== Heparin binding growth factor (HDGF) in Canis lupus ==

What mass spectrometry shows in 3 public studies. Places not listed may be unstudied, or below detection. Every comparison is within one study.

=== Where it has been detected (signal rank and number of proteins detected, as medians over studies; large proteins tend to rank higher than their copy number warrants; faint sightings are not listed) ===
* endothelial colony-forming cells | #990 of 7200 (1 study)
* SI-6 cells (Canis lupus familiaris with Influenza A virus) | #800 of 1300 (1 study)
* MDCK cells (Canis lupus familiaris with Influenza A virus) | #800 of 1300 (1 study)

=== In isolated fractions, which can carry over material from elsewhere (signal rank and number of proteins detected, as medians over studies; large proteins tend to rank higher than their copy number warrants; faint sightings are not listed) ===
* duodenum, mucus | #420 of 3300 (1 study)
* ileum, mucus | #460 of 3100 (1 study)
* jejunum, mucus | #480 of 3500 (1 study)
* proximal colon, mucus | #600 of 3200 (1 study)
* cecum, mucus | #580 of 2700 (1 study)
* distal colon, mucus | #660 of 3600 (1 study)